shyD Sulfhydrogenase 2 subunit delta in Pyrococcus furiosus

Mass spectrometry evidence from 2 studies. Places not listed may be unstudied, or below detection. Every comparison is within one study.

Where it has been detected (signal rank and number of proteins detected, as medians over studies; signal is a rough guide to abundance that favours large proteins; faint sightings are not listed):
cultured cells  #260 of 720 (1 study)

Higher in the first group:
severe heat shock (1 h) vs control [Pyrococcus furiosus DSM 3638 cells]: 1.6× (n=2)
severe heat shock (2 h) vs control [Pyrococcus furiosus DSM 3638 cells]: 1.6× (n=2)